Title: exaA (PQQ-linked alcohol dehydrogenase), Pseudomonas aeruginosa

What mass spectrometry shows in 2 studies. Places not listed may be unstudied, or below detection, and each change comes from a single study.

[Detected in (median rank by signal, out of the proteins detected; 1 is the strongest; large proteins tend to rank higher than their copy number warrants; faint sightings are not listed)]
- cultured cells: #1600 of 3100 (2 studies, 900 to 2200)

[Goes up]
- Pseudomonas aeruginosa UCBPP-PA14 cells in MOPS minimal medium | transition to carbon starvation (immediately after switch) vs 48 h nitrogen starvation | 6.1-fold (n=4)
- Pseudomonas aeruginosa UCBPP-PA14 cells in MOPS minimal medium | 24 h carbon starvation (after nitrogen starvation) vs 48 h nitrogen starvation | 5.4-fold (n=4)

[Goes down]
- Pseudomonas aeruginosa UCBPP-PA14 cells in MOPS minimal medium | nutrient-replete growth vs 48 h nitrogen starvation | 2.6-fold (n=4)